# Slc47a1 – Multidrug and toxin extrusion protein 1, Mus musculus

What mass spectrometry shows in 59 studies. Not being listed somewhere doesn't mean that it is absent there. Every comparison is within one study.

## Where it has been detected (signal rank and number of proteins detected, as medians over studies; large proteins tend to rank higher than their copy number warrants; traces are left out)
kidney tubules | no. 320 of 6100 (2 studies, 250 to 390)
kidney cortex | no. 440 of 1700 (1 study)
kidney | no. 1100 of 5100 (25 studies, middle half 750 to 1600)
glomerulus | no. 1300 of 4200 (3 studies, 1000 to 2000)
circle of Willis | no. 1600 of 4000 (1 study)
kidney (Mus musculus with Mouse kidney parvovirus) | no. 1300 of 2100 (1 study)
liver | no. 3700 of 5900 (18 studies, middle half 3100 to 4600)
dorsal root ganglion | no. 4700 of 7900 (3 studies, 3300 to 4800)

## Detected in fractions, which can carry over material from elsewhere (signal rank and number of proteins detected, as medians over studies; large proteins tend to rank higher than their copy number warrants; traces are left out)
kidney, integral membranes | no. 230 of 1700 (1 study)

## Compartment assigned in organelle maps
plasma membrane | liver

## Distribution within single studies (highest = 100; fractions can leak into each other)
kidney 100, liver 18, brain 9
kidney 100
kidney 100, liver 15, brain 8

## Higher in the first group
oxaliplatin (25 uM, 48 h) vs vehicle [cultured dorsal root ganglion explants of adult wild-type mice]: 2.5-fold (n=4)
4 weeks vs 1 week of age [kidney of C57BL/6J mice]: 4.8-fold (n=10)
NPLC0393 vs no NPLC0393, both with CCl4 [liver of male C57BL/6 mice]: 1.4-fold (n=3)
4 weeks vs 1 week of age [liver of C57BL/6J mice]: 2.1-fold (n=10)
hepatocyte Tsc1 knockout vs wild type [livers of adult female mice after 24 h fasting]: 1.4-fold (n=4)
p62 T352A knock-in vs p62 wild type, both with hepatocyte Atg7 knockout [cytoplasmic fraction of livers from 3-month-old C57BL/6 mice]: 3.2-fold
high-fat diet vs low-fat diet [liver of mice]: 1.8-fold (n=5)

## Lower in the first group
CDAHFD vs regular chow [liver of mice]: 1.6-fold (n=6)
CCl4 vs olive oil control [liver of male C57BL/6 mice]: 1.5-fold (n=3)
HPRT1 DsiRNA lipid nanoparticles vs no lipid nanoparticles, LDLR knockout [liver of mice]: 2-fold (n=3)
advanced NASH (fibrotic) vs normal [liver of mice]: 2-fold (n=8)
liver-specific Lonp1 knockout vs wild type [liver of mice]: 2.8-fold (n=3)
hepatocyte-specific Atg7 knockout vs control [cytoplasmic fraction of livers from 3-month-old C57BL/6 mice]: 2.4-fold

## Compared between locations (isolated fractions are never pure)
kidney vs brain [Mus musculus]: 11-fold higher (n=2)
kidney vs brain [Mus musculus]: 12-fold higher (n=2)
liver vs brain [Mus musculus]: 1.7-fold higher (n=2)
lung vs kidney [Mus musculus]: quantified only in kidney (n=3)

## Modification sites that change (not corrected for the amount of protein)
S18 phosphorylation (Q8K0H1): TrkC D240A;D242A knock-in vs wild type [cortex of 4-6 week-old mice]: 1.4-fold higher (n=4)